Title: GLIS1 (Zinc finger protein GLIS1), Homo sapiens [Q8NBF1]

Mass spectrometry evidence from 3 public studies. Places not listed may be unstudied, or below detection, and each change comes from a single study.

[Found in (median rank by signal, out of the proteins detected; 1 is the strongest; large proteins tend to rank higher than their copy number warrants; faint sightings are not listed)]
* JJN-3 cells | rank 4400 of 8400 (1 study)

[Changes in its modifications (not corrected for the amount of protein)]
* S460 phosphorylation (Q8NBF1): 10% serum (10 min) vs untreated [human cardiac myocytes (HCM) in culture]: 2.6x higher (n=4)
* S460 phosphorylation (Q8NBF1): DYRK1A(WT)-SFB overexpression vs parental [human RPE-1 retinal pigment epithelial cells]: 1.5x lower (n=4)
* S460 phosphorylation (Q8NBF1): kinase-dead DYRK1A(K188R)-SFB vs wild-type DYRK1A-SFB overexpression [human RPE-1 retinal pigment epithelial cells]: 1.5x higher (n=4)
* S464 phosphorylation (Q8NBF1): DYRK1A(WT)-SFB overexpression vs parental [human RPE-1 retinal pigment epithelial cells]: 2.2x lower (n=4)
* S464 phosphorylation (Q8NBF1): kinase-dead DYRK1A(K188R)-SFB vs wild-type DYRK1A-SFB overexpression [human RPE-1 retinal pigment epithelial cells]: 2.2x higher (n=4)